**Metabolites identified in the solid part of cooked sauerkraut (Brassica oleracea) by LC-MS/MS**

Sauerkraut is white cabbage fermented by lactic acid bacteria. Here the cooked product was frozen, its solid part was extracted with ethanol, and the extract was analysed by reverse-phase liquid chromatography with positive-mode tandem mass spectrometry. Compounds were named by library matching of fragment spectra, which captures only a small, biased selection of what the food contains.

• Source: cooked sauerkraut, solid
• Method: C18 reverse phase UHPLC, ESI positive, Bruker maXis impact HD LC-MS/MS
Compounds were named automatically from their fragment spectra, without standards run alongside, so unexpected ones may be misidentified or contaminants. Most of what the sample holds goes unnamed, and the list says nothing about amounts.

• Guanine
• Phenylalanine
• Sinapine
• Tetrahydroharman-3-carboxylic acid
• Tryptophan
• Valylproline

Sinapine, the choline ester of sinapic acid, is characteristic of Brassicaceae plants such as cabbage. Valylproline, a dipeptide, and tetrahydroharman-3-carboxylic acid, a tryptophan-derived β-carboline, are typical of fermented and processed foods.